Title: Homo sapiens NDUFAF4, NADH dehydrogenase [ubiquinone] 1 alpha subcomplex assembly factor 4 (entries 1 to 234 of 703)

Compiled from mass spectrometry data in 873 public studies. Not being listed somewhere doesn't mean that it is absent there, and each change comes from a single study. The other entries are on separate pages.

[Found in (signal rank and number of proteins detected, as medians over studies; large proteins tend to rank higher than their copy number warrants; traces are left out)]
- occipital artery | no. 660 of 4200 (1 study)
- NCI-H929 cells | no. 1000 of 8500 (1 study)
- HEK293T cells (Homo sapiens with Severe acute respiratory syndrome coronavirus 2) | no. 840 of 5200 (1 study)
- proximal tubular epithelial cells | no. 920 of 6400 (1 study)
- temporal artery | no. 780 of 4200 (1 study)
- OV231 cells | no. 1200 of 7200 (1 study)
- Flp-In T-REx 293 cells | no. 1300 of 8300 (1 study)
- UM-UC-3 cells | no. 1100 of 5200 (1 study)
- heart left ventricle | no. 990 of 4300 (4 studies, 850 to 1400)
- WM239A cells | no. 1300 of 7200 (1 study)
- iPSC-derived dopaminergic neurons | no. 1400 of 8800 (1 study)
- NCI-H23 cells | no. 1300 of 6100 (2 studies, 1100 to 1500)
- QH cells | no. 970 of 3500 (1 study)
- colorectal cancer organoids | no. 1300 of 6300 (2 studies, 840 to 1800)
- BeWo b30 cells | no. 1000 of 4000 (1 study)
- interventricular septum | no. 1200 of 5400 (1 study)
- SK-N-BE(2)-C cells | no. 1100 of 4700 (1 study)
- germinal vesicle oocytes | no. 1300 of 6000 (1 study)
- N/TERT-1 keratinocytes | no. 1400 of 6900 (1 study)
- HCT-15 cells | no. 1300 of 5900 (2 studies, 1100 to 1600)
- CHME3 cells | no. 1100 of 3800 (1 study)
- iPSC-derived cardiac cells | no. 1500 of 6800 (1 study)
- H1299 cells | no. 1500 of 7500 (2 studies, 1500 to 1600)
- Huh7 cells (Homo sapiens with MERS coronavirus) | no. 1500 of 6900 (1 study)
- D283 Med cells | no. 1800 of 9600 (1 study)
- RC-K8 cells | no. 1600 of 7800 (1 study)
- KM12SM cells | no. 1500 of 6700 (1 study)
- induced neurons | no. 1500 of 6700 (4 studies, 960 to 2500)
- pericytes (Homo sapiens with Severe acute respiratory syndrome coronavirus 2) | no. 1500 of 6500 (1 study)
- KM12C cells | no. 1500 of 6800 (1 study)
- prefrontal cortex | no. 1700 of 8500 (1 study)
- left ventricle | no. 1300 of 5000 (5 studies, 1000 to 1600)
- pericytes (Homo sapiens with Human immunodeficiency virus 1 with Severe acute respiratory syndrome coronavirus 2) | no. 1500 of 6500 (1 study)
- iPSC-derived neural cells | no. 1700 of 8300 (1 study)
- KCNR cells | no. 1800 of 8700 (1 study)
- Huh7 cells (Homo sapiens with Severe acute respiratory syndrome coronavirus 2) | no. 1700 of 7600 (1 study)
- iPSC-derived cardiomyocytes | no. 1500 of 6000 (7 studies, 930 to 2200)
- retinal pigment epithelium | no. 1700 of 7100 (1 study)
- CD4+CCR6+ T cells | no. 1400 of 5000 (1 study)
- OECM-1 cells | no. 1600 of 6700 (1 study)
- right atrium | no. 1400 of 5200 (2 studies, 1400 to 1500)
- 293T cells (Homo sapiens with Severe acute respiratory syndrome coronavirus 2) | no. 1700 of 7600 (1 study)
- outer annulus fibrosus | no. 780 of 1500 (1 study)
- T-REx-293 cells | no. 1700 of 7100 (2 studies, 1100 to 2300)
- AMO-1 cells | no. 1300 of 3900 (2 studies, 950 to 1600)
- right ventricle myocardium | no. 1000 of 2600 (1 study)
- HMy2.C1R cells | no. 1800 of 7700 (1 study)
- 1321N1 cells | no. 2100 of 11000 (1 study)
- cancer cell lines | no. 1700 of 6900 (2 studies, 1600 to 1800)
- type 2 skeletal muscle fibers | no. 900 of 1900 (1 study)
- patient-derived tumoroids | no. 1700 of 6600 (1 study)
- Huh7 cells | no. 1800 of 7300 (10 studies, middle half 1600 to 2300)
- SNU-C5 cells (Homo sapiens with Escherichia coli) | no. 2000 of 9100 (1 study)
- BE(2)-C cells | no. 1600 of 5400 (2 studies, 1200 to 2000)
- Huh7 cells (Homo sapiens with SARS coronavirus) | no. 1700 of 6500 (1 study)
- HL-60 cells | no. 1600 of 5500 (4 studies, 1100 to 3600)
- soleus muscle | no. 1500 of 4700 (2 studies, 1200 to 1800)
- HEL cells | no. 1600 of 5500 (1 study)
- sensorimotor cortex | no. 1200 of 3200 (1 study)
- SNU-C5 cells | no. 1900 of 8000 (1 study)
- MAST109 cells | no. 2000 of 8700 (1 study)
- muscle-tendon tissue | no. 1200 of 3000 (1 study)
- cardiac organoids | no. 1600 of 5200 (2 studies, 1300 to 1900)
- hepatocyte-like cells | no. 1300 of 3300 (1 study)
- Huh7 xenograft tumor (Homo sapiens with Mus musculus) | no. 1500 of 4400 (1 study)
- KMS-34 cells | no. 1500 of 4700 (1 study)
- 293T cells | no. 1600 of 5400 (2 studies, 1500 to 1700)
- NCI-H660 cells | no. 2200 of 9500 (1 study)
- CD4+ CAR-T cells | no. 1600 of 5100 (1 study)
- left atrium | no. 1600 of 5300 (1 study)
- RH36 cells | no. 1500 of 4300 (1 study)
- induced hepatocytes | no. 1700 of 5900 (1 study)
- Burkitt lymphoma tumor | no. 1600 of 4900 (1 study)
- middle temporal gyrus | no. 1300 of 3200 (1 study)
- Mono-Mac-6 cells | no. 1800 of 6000 (1 study)
- stem cell-derived islets | no. 1600 of 4700 (1 study)
- H4 neuroglioma cells | no. 1300 of 3500 (1 study)
- glioblastoma stem cells | no. 1200 of 2900 (2 studies, 1100 to 1300)
- SW620 cells | no. 1900 of 6800 (3 studies, 1800 to 2400)
- cultured adipocytes | no. 1800 of 6000 (1 study)
- OCI cells | no. 1200 of 2900 (1 study)
- HEL92.1.7 cells | no. 1800 of 5800 (1 study)
- HEK293T cells | no. 1700 of 5600 (37 studies, middle half 1300 to 2200)
- ACH-3P cells | no. 1200 of 2600 (1 study)
- HEK293 cells | no. 1800 of 6100 (43 studies, middle half 1500 to 2300)
- RD cells | no. 2100 of 7700 (2 studies, 1500 to 2700)
- RKO cells | no. 1900 of 6500 (6 studies, 1600 to 2700)
- iPSC-derived cardioids | no. 1600 of 4600 (1 study)
- BLM cells | no. 2100 of 7700 (1 study)
- MM6 cells | no. 1800 of 5900 (1 study)
- jejunal enterocytes | no. 1900 of 6200 (1 study)
- cultured cancer cells | no. 2200 of 8300 (1 study)
- SIG-M5 cells | no. 1800 of 5800 (1 study)
- Calu-3 cells | no. 2100 of 7400 (2 studies, 1800 to 2300)
- OCI-AML2 cells | no. 1700 of 5200 (2 studies, 1600 to 1900)
- SW480 cells | no. 2000 of 6900 (7 studies, 1300 to 3100)
- OVCAR-3 cells | no. 2200 of 8700 (2 studies, 1600 to 2900)
- JJN-3 cells | no. 2200 of 8400 (1 study)
- NCI-H1975 cells | no. 2200 of 7900 (1 study)
- SF188 cells | no. 1300 of 2800 (1 study)
- SK-N-BE(2) cells | no. 2000 of 6600 (2 studies, 1300 to 2700)
- iPSC-derived midbrain dopaminergic neurons | no. 2000 of 6800 (2 studies, 1300 to 2700)
- right atrial appendage | no. 1500 of 3900 (1 study)
- MEL202 R625G-DEG cells | no. 2200 of 7900 (1 study)
- TT cells | no. 2200 of 8100 (1 study)
- T-ALL cells | no. 2100 of 7500 (1 study)
- pericytes | no. 2000 of 6500 (1 study)
- PEO1 cells | no. 2000 of 6300 (1 study)
- SK-MEL-2 cells | no. 2000 of 6600 (1 study)
- H460 cells | no. 1700 of 4800 (2 studies, 1300 to 2100)
- limbal epithelial stem cells | no. 1600 of 4100 (1 study)
- A2780 cells | no. 2100 of 7300 (3 studies, 1800 to 2700)
- astrocytes (Homo sapiens with Human immunodeficiency virus 1 with Severe acute respiratory syndrome coronavirus 2) | no. 1900 of 5600 (1 study)
- Mast97 cells | no. 2300 of 8700 (1 study)
- anterior lens capsule | no. 1900 of 5500 (1 study)
- blastocyst | no. 1900 of 5800 (1 study)
- pancreatic cancer cells | no. 2000 of 6300 (3 studies, 1400 to 3600)
- skeletal muscle fibers | no. 1200 of 2400 (2 studies, 950 to 1500)
- MM.1S cells | no. 1900 of 5600 (8 studies, middle half 910 to 2300)
- RPMI-8226 cells | no. 2000 of 6200 (2 studies, 1900 to 2100)
- PLB-985 cells | no. 2000 of 5900 (1 study)
- MIA PaCa-2 cells | no. 2000 of 6100 (9 studies, middle half 1600 to 2200)
- SK-MEL-28 cells | no. 2100 of 7000 (2 studies, 1200 to 3100)
- endothelial colony forming cells | no. 2300 of 8300 (1 study)
- OCI-Ly1 cells | no. 2300 of 7900 (1 study)
- sperm | no. 1800 of 5000 (4 studies, 1500 to 3100)
- NB1 cells | no. 2400 of 8300 (2 studies, 2300 to 2500)
- MCF10A cells | no. 2100 of 6800 (6 studies, 1800 to 2700)
- iPSC-derived neuronal cells | no. 2300 of 7600 (1 study)
- LS180 cells | no. 2700 of 11000 (1 study)
- prostate tumor orthograft (Homo sapiens with Mus musculus) | no. 1400 of 3000 (1 study)
- testis | no. 2000 of 5700 (1 study)
- bladder cancer cell lines | no. 1800 of 4900 (1 study)
- OV81.2 cells | no. 2200 of 7200 (1 study)
- K029A cells | no. 2100 of 6600 (1 study)
- MDA-MB-436 cells | no. 1100 of 1600 (1 study)
- neutrophils | no. 1900 of 5000 (1 study)
- BT-20 cells | no. 2400 of 8100 (1 study)
- DKFZ-BT40 cells | no. 2000 of 5600 (1 study)
- OPM-2 cells | no. 2400 of 8100 (1 study)
- heart | no. 1400 of 2800 (5 studies, 830 to 1800)
- synovial membrane | no. 2200 of 7000 (1 study)
- OVCAR-8 cells | no. 2100 of 6300 (2 studies, 1600 to 2600)
- SCaBER cells | no. 2000 of 5400 (1 study)
- brain | no. 1800 of 4700 (5 studies, 1100 to 3400)
- cerebellum | no. 1600 of 3800 (3 studies, 1500 to 1800)
- low-grade serous ovarian carcinoma cell lines | no. 2000 of 5500 (1 study)
- Calu-3 cells (Homo sapiens with Severe acute respiratory syndrome coronavirus 2) | no. 2300 of 7400 (3 studies, 2100 to 2400)
- IMR-90 cells | no. 2300 of 7500 (1 study)
- white matter | no. 2200 of 6900 (1 study)
- HT-1080 cells | no. 2200 of 6600 (4 studies, 1500 to 2500)
- articular chondrocytes | no. 2300 of 7200 (1 study)
- glioblastoma primary cells | no. 1500 of 3200 (1 study)
- IMR-32 cells | no. 1500 of 3200 (1 study)
- LS1034 cells | no. 2400 of 7900 (1 study)
- HAP1 cells | no. 2300 of 7100 (9 studies, middle half 1800 to 2400)
- JHOC-5 cells | no. 2200 of 6900 (2 studies, 2100 to 2400)
- adipocytes | no. 1700 of 3700 (2 studies)
- valve interstitial cells | no. 2400 of 7600 (1 study)
- A549 cells (Homo sapiens with Influenza A virus) | no. 2300 of 7100 (4 studies, 1900 to 3100)
- astrocytes (Homo sapiens with Severe acute respiratory syndrome coronavirus 2) | no. 2000 of 5600 (1 study)
- Hep3B2.1-7 cells | no. 2200 of 6600 (1 study)
- MDA-MB-468 cells | no. 2000 of 5600 (5 studies, 1900 to 4000)
- bone marrow plasma cells | no. 1900 of 4900 (2 studies, 790 to 3000)
- parietal cortex | no. 1700 of 3700 (1 study)
- HEK293 Flp-In cells | no. 2500 of 8400 (1 study)
- diffuse intrinsic pontine glioma cells | no. 1400 of 2600 (1 study)
- OMM2.3 cells | no. 1600 of 3300 (1 study)
- T24 cells | no. 2400 of 7700 (2 studies, 2200 to 2700)
- Merkel cell carcinoma xenograft tumor (Homo sapiens with Mus musculus) | no. 2800 of 11000 (1 study)
- myocardium | no. 1500 of 2800 (1 study)
- SNU-423 cells | no. 2200 of 6600 (1 study)
- thoracic aorta | no. 2300 of 6800 (1 study)
- THP-1 cells | no. 2200 of 6100 (10 studies, middle half 2000 to 2600)
- SET-2 cells | no. 2100 of 5900 (1 study)
- neurons | no. 2100 of 5800 (1 study)
- Ramos cells | no. 2100 of 5400 (4 studies, 1100 to 3000)
- keratinocytes | no. 1800 of 4100 (4 studies, 1500 to 1900)
- SK-OV-3 cells | no. 2000 of 4800 (3 studies, 1900 to 2100)
- iPSC-derived microglia | no. 2300 of 6700 (2 studies, 2200 to 2500)
- kidney | no. 2100 of 5400 (2 studies, 2000 to 2200)
- prostate cancer cells | no. 2600 of 8400 (2 studies, 1600 to 3600)
- MEG-01 cells | no. 2400 of 7300 (2 studies, 2300 to 2500)
- HepG2 cells | no. 2400 of 7000 (16 studies, middle half 2100 to 3100)
- medulloblastoma tumor | no. 2600 of 8300 (1 study)
- HEK293A cells | no. 1900 of 4400 (1 study)
- 22Rv1 cells | no. 2100 of 5600 (6 studies, 1200 to 3300)
- adrenal gland | no. 2000 of 4900 (2 studies, 1800 to 2200)
- CD8+ CAR-T cells | no. 2300 of 6400 (1 study)
- SW1463 cells | no. 2600 of 8600 (1 study)
- neural progenitor cells | no. 2400 of 7300 (3 studies, 2000 to 2800)
- cardiac microtissue | no. 1600 of 3300 (1 study)
- Flp-In 293 cells | no. 2500 of 7700 (1 study)
- temporal cortex | no. 2000 of 4800 (2 studies, 1700 to 2300)
- NCI-H2030 cells | no. 2100 of 5600 (2 studies, 2100 to 2200)
- LS174T cells | no. 2200 of 6000 (1 study)
- SKM-1 cells | no. 2200 of 6000 (1 study)
- ME-1 cells | no. 2200 of 5800 (1 study)
- induced pluripotent stem cells | no. 2500 of 7700 (14 studies, middle half 2400 to 2800)
- PL-21 cells | no. 2200 of 5700 (1 study)
- type 1 skeletal muscle fibers | no. 1300 of 1900 (1 study)
- VCaP cells | no. 2300 of 6300 (2 studies, 1900 to 2700)
- left ventricle myocardium | no. 1500 of 2700 (2 studies)
- HSMM-C3 cells | no. 1900 of 4100 (1 study)
- RS4;11 cells | no. 2200 of 5800 (1 study)
- KG-1 cells | no. 2300 of 6000 (1 study)
- SH-SY5Y cells | no. 2500 of 7500 (11 studies, middle half 2100 to 3000)
- A431 cells | no. 2600 of 7900 (3 studies, 1800 to 2600)
- hepatic progenitor cells | no. 1700 of 3400 (1 study)
- C3A cells | no. 1700 of 3400 (1 study)
- microglia | no. 2500 of 7200 (1 study)
- occipital cortex | no. 1800 of 3800 (1 study)
- ovarian clear cell carcinoma cells | no. 2300 of 6100 (1 study)
- BT12 cells | no. 1400 of 2400 (1 study)
- rectal cancer | no. 1900 of 4000 (1 study)
- 2-cell embryo | no. 2300 of 6100 (1 study)
- SK-HEP-1 cells | no. 1800 of 3600 (1 study)
- leukemic stem/progenitor cells | no. 2600 of 7800 (1 study)
- DLD-1 cells | no. 2400 of 6600 (5 studies, 1300 to 2900)
- U937 cells | no. 2300 of 6100 (4 studies, 1400 to 2800)
- A1847 cells | no. 2000 of 4400 (1 study)
- H4 cells | no. 2100 of 5100 (1 study)
- LP-1 cells | no. 2700 of 8100 (1 study)
- SK-MEL-239 cells | no. 2100 of 4700 (1 study)
- LNCaP cells | no. 2400 of 6300 (5 studies, 1400 to 3500)
- LUHMES cells | no. 2100 of 4700 (2 studies, 2000 to 2100)
- coronary artery smooth muscle cells | no. 1900 of 3800 (1 study)
- LPS141 cells | no. 2500 of 6600 (1 study)
- HT-29 cells | no. 2600 of 7500 (5 studies, 2100 to 3300)
- iPSC-derived retinal pigment epithelium | no. 2600 of 7600 (1 study)
- embryoid bodies | no. 2600 of 7200 (1 study)
- AML cells | no. 2300 of 6000 (3 studies, 1600 to 2400)
- U-87 MG cells | no. 2700 of 7900 (2 studies, 2500 to 2900)
- naive T cells | no. 2200 of 5400 (1 study)